Title: APOBEC2 (mRNA(cytosine(6666)) deaminase) in Sus scrofa

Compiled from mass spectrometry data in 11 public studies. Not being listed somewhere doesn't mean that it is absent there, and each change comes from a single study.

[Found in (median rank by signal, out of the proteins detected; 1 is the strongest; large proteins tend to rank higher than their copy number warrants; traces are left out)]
vocal fold	rank 150 of 1600 (1 study)
skeletal muscle	rank 200 of 1900 (2 studies, 130 to 270)
heart	rank 280 of 2400 (1 study)
heart	rank 330 of 1400 (1 study)
heart left ventricle	rank 470 of 2400 (2 studies, 420 to 520)
fermented sausage (Sus scrofa with Lactococcus lactis)	rank 480 of 1900 (1 study)
skeletal muscle	rank 360 of 780 (1 study)
pancreatic ductal organoids	rank 1300 of 8300 (1 study)
pancreas	rank 1800 of 6500 (2 studies, 1600 to 2100)